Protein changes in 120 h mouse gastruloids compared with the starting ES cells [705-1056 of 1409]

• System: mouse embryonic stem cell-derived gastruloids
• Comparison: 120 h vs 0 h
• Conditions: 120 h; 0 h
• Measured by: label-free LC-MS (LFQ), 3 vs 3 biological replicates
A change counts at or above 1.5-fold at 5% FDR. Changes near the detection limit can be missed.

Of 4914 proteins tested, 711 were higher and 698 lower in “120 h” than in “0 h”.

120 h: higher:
• Elp6, Elongator complex protein 6	2-fold, 3/3 agree
• Sephs2, Selenide, water dikinase 2	2-fold, 3/3 agree
• Cdca7l, Cell division cycle-associated 7-like protein	2-fold, 3/3 agree
• Phpt1, 14 kDa phosphohistidine phosphatase	2-fold, 3/3 agree
• Patz1, POZ (BTB) and AT hook-containing zinc finger 1	2-fold, 3/3 agree
• Acyp1, Acylphosphatase-1	2-fold, 3/3 agree
• Nt5c2, Cytosolic purine 5'-nucleotidase	2-fold, 3/3 agree
• Med24, Mediator of RNA polymerase II transcription subunit 24	2-fold, 3/3 agree
• Emb, Embigin	2-fold, 3/3 agree
• Cdk6, Cyclin-dependent kinase 6	2-fold, 3/3 agree
• Aacs, Acetoacetyl-CoA synthetase	2-fold, 3/3 agree
• Map1b, Microtubule-associated protein 1B	2-fold, 3/3 agree
• Stx18, Syntaxin-18	2-fold, 3/3 agree
• Slc27a4, Long-chain fatty acid transport protein 4	2-fold, 3/3 agree
• Cep170, Centrosomal protein of 170 kDa	2-fold, 3/3 agree
• Recql, ATP-dependent DNA helicase Q1	2-fold, 3/3 agree
• Tbl1x, F-box-like/WD repeat-containing protein TBL1X	2-fold, 3/3 agree
• Dhrs13, Dehydrogenase/reductase SDR family member 13	2-fold, 3/3 agree
• Dock1, Dedicator of cytokinesis protein 1	2-fold, 3/3 agree
• Cul4a, Cullin-4A	1.9-fold, 3/3 agree
• Nek9, Serine/threonine-protein kinase Nek9	1.9-fold, 3/3 agree
• Hif1an, Hypoxia-inducible factor 1-alpha inhibitor	1.9-fold, 3/3 agree
• Hmgn2, Non-histone chromosomal protein HMG-17	1.9-fold, 3/3 agree
• Gng12, Guanine nucleotide-binding protein G(I)/G(S)/G(O) subunit gamma-12	1.9-fold, 3/3 agree
• Irf2bp1, Interferon regulatory factor 2-binding protein 1	1.9-fold, 3/3 agree
• Dgcr8, Microprocessor complex subunit DGCR8	1.9-fold, 3/3 agree
• Fhl3, Four and a half LIM domains protein 3	1.9-fold, 3/3 agree
• RO60, RNA-binding protein Ro60	1.9-fold, 3/3 agree
• DSCC1, Sister chromatid cohesion protein DCC1	1.9-fold, 3/3 agree
• Gpx7, Glutathione peroxidase 7	1.9-fold, 3/3 agree
• Csk, Tyrosine-protein kinase CSK	1.9-fold, 3/3 agree
• Tfdp1, Transcription factor Dp-1	1.9-fold, 3/3 agree
• Flnc, Filamin-C	1.9-fold, 3/3 agree
• Znf593, Zinc finger protein 593	1.9-fold, 3/3 agree
• Snx1, Sorting nexin-1	1.9-fold, 3/3 agree
• Strbp, Spermatid perinuclear RNA-binding protein	1.9-fold, 3/3 agree
• Ncor1, Nuclear receptor corepressor 1	1.9-fold, 3/3 agree
• Gnai2, Guanine nucleotide-binding protein G(i) subunit alpha-2	1.9-fold, 3/3 agree
• Paip1, Polyadenylate-binding protein-interacting protein 1	1.9-fold, 3/3 agree
• Arpc1a, Actin-related protein 2/3 complex subunit 1A	1.9-fold, 3/3 agree
• Hm13, Signal peptide peptidase	1.9-fold, 3/3 agree
• Rhog, Rho-related GTP-binding protein RhoG	1.9-fold, 3/3 agree
• Sqle, Squalene monooxygenase	1.9-fold, 3/3 agree
• Decr1, 2,4-dienoyl-CoA reductase [(3E)-enoyl-CoA-producing], mitochondrial	1.9-fold, 3/3 agree
• Pter, N-acetyltaurine hydrolase	1.9-fold, 3/3 agree
• Fto, Alpha-ketoglutarate-dependent dioxygenase FTO	1.9-fold, 3/3 agree
• Nrbp1, Nuclear receptor-binding protein	1.9-fold, 3/3 agree
• Prdx2, Peroxiredoxin-2	1.9-fold, 3/3 agree
• Fabp5, Fatty acid-binding protein 5	1.9-fold, 3/3 agree
• Krt18, Keratin, type I cytoskeletal 18	1.9-fold, 3/3 agree
• Pgls, 6-phosphogluconolactonase	1.9-fold, 3/3 agree
• Ptrh2, Peptidyl-tRNA hydrolase 2, mitochondrial	1.9-fold, 3/3 agree
• Prdx4, Peroxiredoxin-4	1.9-fold, 3/3 agree
• Arxes2/Arxes1, Adipocyte-related X-chromosome expressed sequence 2	1.9-fold, 3/3 agree
• Cript, Cysteine-rich PDZ-binding protein	1.9-fold, 2/2 agree
• Rragc, Ras-related GTP-binding protein C	1.9-fold, 3/3 agree
• Sh3glb1, Endophilin-B1	1.9-fold, 3/3 agree
• Lama5, Laminin subunit alpha-5	1.9-fold, 3/3 agree
• Commd7, COMM domain-containing protein 7	1.9-fold, 3/3 agree
• Arid2, AT-rich interactive domain-containing protein 2	1.9-fold, 3/3 agree
• Actr1b, Beta-centractin	1.9-fold, 3/3 agree
• Lgalsl, Galectin-related protein	1.8-fold, 3/3 agree
• Gpat4, Glycerol-3-phosphate acyltransferase 4	1.8-fold, 3/3 agree
• Znf687, Zinc finger protein 687	1.8-fold, 3/3 agree
• Ipo8, Importin-8	1.8-fold, 3/3 agree
• Rap2c, Ras-related protein Rap-2c	1.8-fold, 3/3 agree
• Ccdc91, Coiled-coil domain-containing protein 91	1.8-fold, 3/3 agree
• Pimreg, Protein PIMREG	1.8-fold, 3/3 agree
• Maoa, Amine oxidase [flavin-containing] A	1.8-fold, 3/3 agree
• Golm2, Protein GOLM2	1.8-fold, 3/3 agree
• Hs2st1, Heparan sulfate 2-O-sulfotransferase 1	1.8-fold, 3/3 agree
• Pm20d1, N-fatty-acyl-amino acid synthase/hydrolase PM20D1	1.8-fold, 3/3 agree
• Fam162a, Protein FAM162A	1.8-fold, 3/3 agree
• Naaa, N-acylethanolamine-hydrolyzing acid amidase	1.8-fold, 2/2 agree
• Ube2e2, Ubiquitin-conjugating enzyme E2 E2	1.8-fold, 3/3 agree
• Cnpy4, Protein canopy homolog 4	1.8-fold, 3/3 agree
• Zyg11b, Protein zyg-11 homolog B	1.8-fold, 3/3 agree
• Prkacb, cAMP-dependent protein kinase catalytic subunit beta	1.8-fold, 3/3 agree
• Klhdc2, Kelch domain-containing protein 2	1.8-fold, 3/3 agree
• Cyfip2, Cytoplasmic FMR1-interacting protein 2	1.8-fold, 3/3 agree
• Vps37c, Vacuolar protein sorting-associated protein 37C	1.8-fold, 3/3 agree
• Mrfap1, MORF4 family-associated protein 1	1.8-fold, 3/3 agree
• Cdc34, Ubiquitin-conjugating enzyme E2 R1	1.8-fold, 3/3 agree
• Rragb, Ras-related GTP-binding protein B	1.8-fold, 3/3 agree
• Htt, Huntingtin	1.8-fold, 3/3 agree
• Snx9, Sorting nexin-9	1.8-fold, 3/3 agree
• Pgrmc1, Membrane-associated progesterone receptor component 1	1.8-fold, 3/3 agree
• Slc1a4, Neutral amino acid transporter A	1.8-fold, 3/3 agree
• Cad, Multifunctional protein CAD	1.8-fold, 3/3 agree
• Strip1, Striatin-interacting protein 1	1.8-fold, 3/3 agree
• Eif1/Eif1b, Eukaryotic translation initiation factor 1	1.8-fold, 3/3 agree
• Clasp1, CLIP-associating protein 1	1.8-fold, 3/3 agree
• Phf6, PHD finger protein 6	1.8-fold, 3/3 agree
• Bzw1, eIF5-mimic protein 2	1.8-fold, 3/3 agree
• Dennd6a, Protein DENND6A	1.8-fold, 3/3 agree
• Vps35l, VPS35 endosomal protein-sorting factor-like	1.8-fold, 3/3 agree
• Baz1b, Tyrosine-protein kinase BAZ1B	1.8-fold, 3/3 agree
• Isoc1, Isochorismatase domain-containing protein 1	1.8-fold, 3/3 agree
• Irgm1, Immunity-related GTPase family M protein 1	1.8-fold, 3/3 agree
• Ncapg2, Condensin-2 complex subunit G2	1.8-fold, 3/3 agree
• Dcun1d1, DCN1-like protein 1	1.8-fold, 3/3 agree
• Pccb, Propionyl-CoA carboxylase beta chain, mitochondrial	1.8-fold, 3/3 agree
• Nme3, Nucleoside diphosphate kinase 3	1.8-fold, 3/3 agree
• Rfk, Riboflavin kinase	1.8-fold, 3/3 agree
• Tmx4, Thioredoxin-related transmembrane protein 4	1.8-fold, 3/3 agree
• Eef1akmt1, EEF1A lysine methyltransferase 1	1.8-fold, 3/3 agree
• Znf428, Zinc finger protein 428	1.8-fold, 3/3 agree
• Snap47, Synaptosomal-associated protein 47	1.8-fold, 3/3 agree
• Gne, Bifunctional UDP-N-acetylglucosamine 2-epimerase/N-acetylmannosamine kinase	1.8-fold, 3/3 agree
• Med23, Mediator of RNA polymerase II transcription subunit 23	1.8-fold, 3/3 agree
• Emc3, ER membrane protein complex subunit 3	1.8-fold, 3/3 agree
• Dcakd, Dephospho-CoA kinase domain-containing protein	1.8-fold, 3/3 agree
• Txnrd1, Thioredoxin reductase 1, cytoplasmic	1.8-fold, 3/3 agree
• Hnrnpdl, Heterogeneous nuclear ribonucleoprotein D-like	1.8-fold, 3/3 agree
• Pithd1, PITH domain-containing protein 1	1.8-fold, 3/3 agree
• Epb41, Protein 4.1	1.8-fold, 3/3 agree
• Commd9, COMM domain-containing protein 9	1.8-fold, 3/3 agree
• Hnrnpr, Heterogeneous nuclear ribonucleoprotein Q	1.8-fold, 3/3 agree
• Dctd, Deoxycytidylate deaminase	1.8-fold, 3/3 agree
• Uqcc1, Ubiquinol-cytochrome c reductase complex assembly factor 1	1.8-fold, 3/3 agree
• Opa3, Optic atrophy 3 protein homolog	1.8-fold, 3/3 agree
• Tprkb, EKC/KEOPS complex subunit Tprkb	1.8-fold, 3/3 agree
• Chaf1a, Chromatin assembly factor 1 subunit A	1.8-fold, 3/3 agree
• D2hgdh, D-2-hydroxyglutarate dehydrogenase, mitochondrial	1.8-fold, 3/3 agree
• Txndc9, Thioredoxin domain-containing protein 9	1.8-fold, 3/3 agree
• Ak3, GTP:AMP phosphotransferase AK3, mitochondrial	1.8-fold, 3/3 agree
• Zfp36l2, mRNA decay activator protein ZFP36L2	1.8-fold, 3/3 agree
• Txndc15, Thioredoxin domain-containing protein 15	1.7-fold, 2/2 agree
• Prkar1a, cAMP-dependent protein kinase type I-alpha regulatory subunit	1.7-fold, 3/3 agree
• Rxrg/Rxra, Retinoic acid receptor RXR-gamma	1.7-fold, 3/3 agree
• Cul1, Cullin-1	1.7-fold, 3/3 agree
• Vamp7, Vesicle-associated membrane protein 7	1.7-fold, 3/3 agree
• D8Ertd738e, Leydig cell tumor 10 kDa protein homolog	1.7-fold, 2/2 agree
• Inpp5f, Phosphatidylinositide phosphatase SAC2	1.7-fold, 2/2 agree
• Pea15, Astrocytic phosphoprotein PEA-15	1.7-fold, 3/3 agree
• Ptrhd1, Putative peptidyl-tRNA hydrolase PTRHD1	1.7-fold, 3/3 agree
• Cyria, CYFIP-related Rac1 interactor A	1.7-fold, 3/3 agree
• Wdr4, tRNA (guanine-N(7)-)-methyltransferase non-catalytic subunit WDR4	1.7-fold, 3/3 agree
• Phkb, Phosphorylase b kinase regulatory subunit beta	1.7-fold, 3/3 agree
• Tyms, Thymidylate synthase	1.7-fold, 3/3 agree
• Spcs3, Signal peptidase complex subunit 3	1.7-fold, 3/3 agree
• Scamp1, Secretory carrier-associated membrane protein 1	1.7-fold, 3/3 agree
• Wdr6, tRNA (34-2'-O)-methyltransferase regulator WDR6	1.7-fold, 3/3 agree
• Phf14, PHD finger protein 14	1.7-fold, 3/3 agree
• Surf4, Surfeit locus protein 4	1.7-fold, 3/3 agree
• Snx12, Sorting nexin-12	1.7-fold, 3/3 agree
• Pard3, Partitioning defective 3 homolog	1.7-fold, 3/3 agree
• Pex7, Peroxisomal targeting signal 2 receptor	1.7-fold, 2/2 agree
• Pex5, Peroxisomal targeting signal 1 receptor	1.7-fold, 3/3 agree
• Dnajc9, DnaJ homolog subfamily C member 9	1.7-fold, 3/3 agree
• Ccs, Copper chaperone for superoxide dismutase	1.7-fold, 3/3 agree
• Pctp, Phosphatidylcholine transfer protein	1.7-fold, 3/3 agree
• Gabarapl2/Gabarapl1, Gamma-aminobutyric acid receptor-associated protein-like 2	1.7-fold, 3/3 agree
• Med16, Mediator of RNA polymerase II transcription subunit 16	1.7-fold, 3/3 agree
• Kif1a, Kinesin-like protein KIF1A	1.7-fold, 3/3 agree
• Nucb2, Nucleobindin-2	1.7-fold, 3/3 agree
• Sdf2, Stromal cell-derived factor 2	1.7-fold, 3/3 agree
• Dctn2, Dynactin subunit 2	1.7-fold, 3/3 agree
• Tor3a, Torsin-3A	1.7-fold, 3/3 agree
• Thyn1, Thymocyte nuclear protein 1	1.7-fold, 3/3 agree
• Xpnpep3, Xaa-Pro aminopeptidase 3	1.7-fold, 3/3 agree
• Mrpl41, Large ribosomal subunit protein mL41	1.7-fold, 3/3 agree
• Ncstn, Nicastrin	1.7-fold, 3/3 agree
• Tpm2, Tpm2 protein	1.7-fold, 3/3 agree
• Etnk1, Ethanolamine kinase 1	1.7-fold, 3/3 agree
• Psmf1, Proteasome inhibitor PI31 subunit	1.7-fold, 3/3 agree
• Sesn2, Sestrin-2	1.7-fold, 3/3 agree
• Eef1akmt4-Ece2, EEF1AKMT4-ECE2 readthrough transcript protein	1.7-fold, 2/2 agree
• Blmh, Bleomycin hydrolase	1.7-fold, 3/3 agree
• Tonsl, Tonsoku-like protein	1.7-fold, 3/3 agree
• Mrpl49, Large ribosomal subunit protein mL49	1.7-fold, 3/3 agree
• Scly, Selenocysteine lyase	1.7-fold, 3/3 agree
• Ctbp1, C-terminal-binding protein 1	1.7-fold, 3/3 agree
• Vps37b, Vacuolar protein sorting-associated protein 37B	1.7-fold, 3/3 agree
• Ice2, Little elongation complex subunit 2	1.7-fold, 3/3 agree
• Ndrg3, Protein NDRG3	1.7-fold, 2/2 agree
• Tubb6, Tubulin beta-6 chain	1.7-fold, 3/3 agree

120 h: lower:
• Fth1, Ferritin heavy chain	2.1-fold, 3/3 agree
• Macf1, Microtubule-actin cross-linking factor 1, isoforms 1/2/3/4	2.1-fold, 3/3 agree
• Tpd52, Tumor protein D52	2.1-fold, 3/3 agree
• Baz2a, Bromodomain adjacent to zinc finger domain protein 2A	2.1-fold, 3/3 agree
• Ezh2, Histone-lysine N-methyltransferase EZH2	2.1-fold, 3/3 agree
• Cenpv, Centromere protein V	2.1-fold, 3/3 agree
• Dnajc8, DnaJ homolog subfamily C member 8	2.1-fold, 3/3 agree
• Mri1, Methylthioribose-1-phosphate isomerase	2.1-fold, 3/3 agree
• Hspbap1, HSPB1-associated protein 1	2.1-fold, 3/3 agree
• Kdm4c, Lysine-specific demethylase 4C	2.1-fold, 2/2 agree
• Incenp, Inner centromere protein	2.1-fold, 3/3 agree
• Golga4, Golgin subfamily A member 4	2.1-fold, 3/3 agree
• Eps8l2, Epidermal growth factor receptor kinase substrate 8-like protein 2	2.1-fold, 2/2 agree
• Tbc1d13, TBC1 domain family member 13	2.1-fold, 3/3 agree
• Plekhf2, Pleckstrin homology domain-containing family F member 2	2.1-fold, 3/3 agree
• Spdl1, Protein Spindly	2.1-fold, 3/3 agree
• Wdr76, WD repeat-containing protein 76	2.1-fold, 3/3 agree
• Ehd1, EH domain-containing protein 1	2-fold, 3/3 agree
• Kctd5, BTB/POZ domain-containing protein KCTD5	2-fold, 3/3 agree
• Rybp, RING1 and YY1-binding protein	2-fold, 3/3 agree
• Lap3, Cytosol aminopeptidase	2-fold, 3/3 agree
• Hexim1, Protein HEXIM1	2-fold, 3/3 agree
• Hells, Lymphocyte-specific helicase	2-fold, 3/3 agree
• Nagk, N-acetyl-D-glucosamine kinase	2-fold, 3/3 agree
• Hexb, Beta-hexosaminidase subunit beta	2-fold, 3/3 agree
• Mcat, Malonyl-CoA-acyl carrier protein transacylase, mitochondrial	2-fold, 3/3 agree
• Cul4b, Cullin-4B	2-fold, 3/3 agree
• Hikeshi, Protein Hikeshi	2-fold, 3/3 agree
• Fpgs, Folylpolyglutamate synthase, mitochondrial	2-fold, 3/3 agree
• Ddah1, N(G),N(G)-dimethylarginine dimethylaminohydrolase 1	2-fold, 3/3 agree
• Pald1, Paladin	2-fold, 3/3 agree
• Nova2, RNA-binding protein Nova-2	2-fold, 3/3 agree
• Gnpda1, Glucosamine-6-phosphate deaminase 1	2-fold, 3/3 agree
• Gclm, Glutamate--cysteine ligase regulatory subunit	2-fold, 3/3 agree
• Ash2l, Set1/Ash2 histone methyltransferase complex subunit ASH2	2-fold, 3/3 agree
• Rab5b, Ras-related protein Rab-5B	2-fold, 3/3 agree
• Hsp90aa1, Heat shock protein HSP 90-alpha	2-fold, 3/3 agree
• Esco2, N-acetyltransferase ESCO2	2-fold, 3/3 agree
• Glipr2, Golgi-associated plant pathogenesis-related protein 1	2-fold, 3/3 agree
• Arl6ip5, PRA1 family protein 3	2-fold, 3/3 agree
• Tagln2, Transgelin-2	2-fold, 3/3 agree
• Crlf3, Cytokine receptor-like factor 3	2-fold, 3/3 agree
• Mta3, Metastasis-associated protein MTA3	2-fold, 3/3 agree
• Prxl2a, Peroxiredoxin-like 2A	2-fold, 3/3 agree
• Lrpap1, Alpha-2-macroglobulin receptor-associated protein	1.9-fold, 3/3 agree
• Hagh, Hydroxyacylglutathione hydrolase, mitochondrial	1.9-fold, 3/3 agree
• Actn4, Alpha-actinin-4	1.9-fold, 3/3 agree
• Tcea3, Transcription elongation factor A protein 3	1.9-fold, 3/3 agree
• Resf1, Retroelement silencing factor 1	1.9-fold, 3/3 agree
• Slc1a5, Neutral amino acid transporter B(0)	1.9-fold, 3/3 agree
• Golga3, Golgin subfamily A member 3	1.9-fold, 3/3 agree
• Ddah2, Putative hydrolase DDAH2	1.9-fold, 3/3 agree
• Msh6, DNA mismatch repair protein Msh6	1.9-fold, 3/3 agree
• Cfdp1, Craniofacial development protein 1	1.9-fold, 3/3 agree
• Stmn1, Stathmin	1.9-fold, 3/3 agree
• Metap2, Methionine aminopeptidase 2	1.9-fold, 3/3 agree
• Galm, Galactose mutarotase	1.9-fold, 3/3 agree
• Nars1, Asparagine--tRNA ligase, cytoplasmic	1.9-fold, 3/3 agree
• Capn1, Calpain-1 catalytic subunit	1.9-fold, 3/3 agree
• Morc3, MORC family CW-type zinc finger protein 3	1.9-fold, 3/3 agree
• Uri1, Unconventional prefoldin RPB5 interactor	1.9-fold, 3/3 agree
• Mtmr7, Phosphatidylinositol-3-phosphate phosphatase MTMR7	1.9-fold, 3/3 agree
• Mlf2, Myeloid leukemia factor 2	1.9-fold, 2/2 agree
• Pgs1, CDP-diacylglycerol--glycerol-3-phosphate 3-phosphatidyltransferase, mitochondrial	1.9-fold, 3/3 agree
• Bcas3, BCAS3 microtubule associated cell migration factor	1.9-fold, 3/3 agree
• Clybl, Citramalyl-CoA lyase, mitochondrial	1.9-fold, 3/3 agree
• Bard1, BRCA1-associated RING domain protein 1	1.9-fold, 3/3 agree
• Herc4, Probable E3 ubiquitin-protein ligase HERC4	1.9-fold, 3/3 agree
• Stag1, Cohesin subunit SA-1	1.9-fold, 3/3 agree
• Tanc1, Protein TANC1	1.9-fold, 3/3 agree
• Atp5if1, ATPase inhibitor, mitochondrial	1.9-fold, 3/3 agree
• Pdcl, Phosducin-like protein	1.9-fold, 3/3 agree
• Zscan10, Zinc finger and SCAN domain-containing protein 10	1.9-fold, 3/3 agree
• Tmem41b, Transmembrane protein 41B	1.9-fold, 2/2 agree
• Lamc1, Laminin subunit gamma-1	1.9-fold, 3/3 agree
• Nubpl, Iron-sulfur cluster transfer protein NUBPL	1.9-fold, 2/2 agree
• Atxn3, Ataxin-3	1.9-fold, 3/3 agree
• Aldh6a1, Methylmalonate-semialdehyde/malonate-semialdehyde dehydrogenase [acylating], mitochondrial	1.9-fold, 3/3 agree
• Cox6b1, Cytochrome c oxidase subunit 6B1	1.9-fold, 3/3 agree
• Kif14, Kinesin-like protein KIF14	1.9-fold, 2/2 agree
• Shmt2, Serine hydroxymethyltransferase, mitochondrial	1.9-fold, 3/3 agree
• Nusap1, Nucleolar and spindle-associated protein 1	1.9-fold, 3/3 agree
• Lyar, Cell growth-regulating nucleolar protein	1.8-fold, 3/3 agree
• Prune1, Exopolyphosphatase PRUNE1	1.8-fold, 3/3 agree
• Atp6ap2, Renin receptor	1.8-fold, 3/3 agree
• Deptor, DEP domain-containing mTOR-interacting protein	1.8-fold, 3/3 agree
• Usp7, Ubiquitin carboxyl-terminal hydrolase 7	1.8-fold, 3/3 agree
• Cbx1, Chromobox protein homolog 1	1.8-fold, 3/3 agree
• Atp1a1, Sodium/potassium-transporting ATPase subunit alpha-1	1.8-fold, 3/3 agree
• Stk10, Serine/threonine-protein kinase 10	1.8-fold, 3/3 agree
• Hdac6, Protein deacetylase HDAC6	1.8-fold, 3/3 agree
• Atl3, Atlastin-3	1.8-fold, 3/3 agree
• Ramac, RNA guanine-N7 methyltransferase activating subunit	1.8-fold, 3/3 agree
• Uba2, SUMO-activating enzyme subunit 2	1.8-fold, 3/3 agree
• Mars1, Methionine--tRNA ligase, cytoplasmic	1.8-fold, 3/3 agree
• Senp3, Sentrin-specific protease 3	1.8-fold, 3/3 agree
• Cdh1, Cadherin-1	1.8-fold, 3/3 agree
• Brd2, Bromodomain-containing protein 2	1.8-fold, 3/3 agree
• Gsta4, Glutathione S-transferase A4	1.8-fold, 3/3 agree
• Phc1, Polyhomeotic-like protein 1	1.8-fold, 3/3 agree
• Pex16, Peroxisomal membrane protein PEX16	1.8-fold, 2/2 agree
• Shmt1, Serine hydroxymethyltransferase, cytosolic	1.8-fold, 3/3 agree
• Trip12, E3 ubiquitin-protein ligase TRIP12	1.8-fold, 3/3 agree
• Tns3, Tensin-3	1.8-fold, 3/3 agree
• Amt, Aminomethyltransferase, mitochondrial	1.8-fold, 3/3 agree
• Etfa, Electron transfer flavoprotein subunit alpha, mitochondrial	1.8-fold, 3/3 agree
• Rbpms2, RNA-binding protein with multiple splicing 2	1.8-fold, 3/3 agree
• Sh3gl2, Endophilin-A1	1.8-fold, 3/3 agree
• Ccdc43, Coiled-coil domain-containing protein 43	1.8-fold, 3/3 agree
• Twf2, Twinfilin-2	1.8-fold, 3/3 agree
• Rexo2, Oligoribonuclease, mitochondrial	1.8-fold, 3/3 agree
• Yrdc, Threonylcarbamoyl-AMP synthase	1.8-fold, 3/3 agree
• Cwc27, Spliceosome-associated protein CWC27 homolog	1.8-fold, 3/3 agree
• Dda1, DET1- and DDB1-associated protein 1	1.8-fold, 3/3 agree
• Ppm1a, Protein phosphatase 1A	1.8-fold, 3/3 agree
• Kif11, Kinesin-like protein KIF11	1.8-fold, 3/3 agree
• Cars1, Cysteine--tRNA ligase, cytoplasmic	1.8-fold, 3/3 agree
• Uso1, General vesicular transport factor p115	1.8-fold, 3/3 agree
• Hibch, 3-hydroxyisobutyryl-CoA hydrolase, mitochondrial	1.8-fold, 3/3 agree
• Nop14, Nucleolar protein 14	1.8-fold, 3/3 agree
• Prkci, Protein kinase C	1.8-fold, 3/3 agree
• Anxa11, Annexin A11	1.8-fold, 3/3 agree
• Fam136a, Protein FAM136A	1.8-fold, 3/3 agree
• Zscan21, Zinc finger and SCAN domain-containing protein 21	1.8-fold, 3/3 agree
• Fsd1, Fibronectin type III and SPRY domain-containing protein 1	1.8-fold, 3/3 agree
• Ngdn, Neuroguidin	1.8-fold, 3/3 agree
• Cgn, Cingulin	1.8-fold, 3/3 agree
• Kmt2b, Histone-lysine N-methyltransferase 2B	1.8-fold, 3/3 agree
• Zfpl1, Zinc finger protein-like 1	1.8-fold, 3/3 agree
• Suds3, Sin3 histone deacetylase corepressor complex component SDS3	1.7-fold, 3/3 agree
• Ppm1b, Protein phosphatase 1B	1.7-fold, 3/3 agree
• Hspa4, Heat shock 70 kDa protein 4	1.7-fold, 3/3 agree
• Psap, Prosaposin	1.7-fold, 2/2 agree
• Uck2, Uridine-cytidine kinase 2	1.7-fold, 3/3 agree
• Rrp9, U3 small nucleolar RNA-interacting protein 2	1.7-fold, 3/3 agree
• Ypel5, Protein yippee-like 5	1.7-fold, 2/2 agree
• Osbpl1a, Oxysterol-binding protein-related protein 1	1.7-fold, 2/2 agree
• Golga5, Golgin subfamily A member 5	1.7-fold, 3/3 agree
• Carnmt1, Carnosine N-methyltransferase	1.7-fold, 3/3 agree
• Bckdhb, 2-oxoisovalerate dehydrogenase subunit beta, mitochondrial	1.7-fold, 3/3 agree
• Acadsb, Short/branched chain specific acyl-CoA dehydrogenase, mitochondrial	1.7-fold, 3/3 agree
• Arih2, E3 ubiquitin-protein ligase ARIH2	1.7-fold, 3/3 agree
• Uchl1, Ubiquitin carboxyl-terminal hydrolase isozyme L1	1.7-fold, 3/3 agree
• Gfer, FAD-linked sulfhydryl oxidase ALR	1.7-fold, 3/3 agree
• Esf1, ESF1 homolog	1.7-fold, 3/3 agree
• Cpne3, Copine-3	1.7-fold, 3/3 agree
• Sil1, Nucleotide exchange factor SIL1	1.7-fold, 3/3 agree
• Kri1, Protein KRI1 homolog	1.7-fold, 3/3 agree
• Grpel2, GrpE protein homolog 2, mitochondrial	1.7-fold, 2/2 agree
• Ears2, Nondiscriminating glutamyl-tRNA synthetase EARS2, mitochondrial	1.7-fold, 3/3 agree
• Zrsr2-ps1, U2 small nuclear ribonucleoprotein auxiliary factor 35 kDa subunit-related protein 2-like	1.7-fold, 2/2 agree
• Asrgl1, Isoaspartyl peptidase/L-asparaginase	1.7-fold, 3/3 agree
• Cox6a1, Cytochrome c oxidase subunit 6A1, mitochondrial	1.7-fold, 2/2 agree
• Adi1, Acireductone dioxygenase	1.7-fold, 3/3 agree
• Gna13, Guanine nucleotide-binding protein subunit alpha-13	1.7-fold, 3/3 agree
• Ythdc1, YTH domain-containing protein 1	1.7-fold, 3/3 agree
• Dtymk, Thymidylate kinase	1.7-fold, 3/3 agree
• Mmut, Methylmalonyl-CoA mutase, mitochondrial	1.7-fold, 3/3 agree
• Abcc1, Multidrug resistance-associated protein 1	1.7-fold, 2/2 agree
• Etfb, Electron transfer flavoprotein subunit beta	1.7-fold, 3/3 agree
• Hint2, Adenosine 5'-monophosphoramidase HINT2	1.7-fold, 3/3 agree
• Polr2e, DNA-directed RNA polymerases I, II, and III subunit RPABC1	1.7-fold, 3/3 agree
• Pak1ip1, p21-activated protein kinase-interacting protein 1	1.7-fold, 3/3 agree
• Smarcad1, SWI/SNF-related matrix-associated actin-dependent regulator of chromatin subfamily A containing DEAD/H box 1	1.7-fold, 3/3 agree
• Trim27, Zinc finger protein RFP	1.7-fold, 3/3 agree
• Hook1, Protein Hook homolog 1	1.7-fold, 3/3 agree
• Rbm27, RNA-binding protein 27	1.7-fold, 3/3 agree
• Brca1, Breast cancer type 1 susceptibility protein homolog	1.7-fold, 3/3 agree
• Ciao1, Probable cytosolic iron-sulfur protein assembly protein CIAO1	1.7-fold, 3/3 agree
• Arf6, ADP-ribosylation factor 6	1.7-fold, 3/3 agree
• Rbck1, RanBP-type and C3HC4-type zinc finger-containing protein 1	1.7-fold, 3/3 agree
• Stk38, Serine/threonine-protein kinase 38	1.7-fold, 3/3 agree
• Acads, Short-chain specific acyl-CoA dehydrogenase, mitochondrial	1.7-fold, 3/3 agree
• Dpy30, Protein dpy-30 homolog	1.7-fold, 3/3 agree
• Lrrc57, Leucine-rich repeat-containing protein 57	1.7-fold, 3/3 agree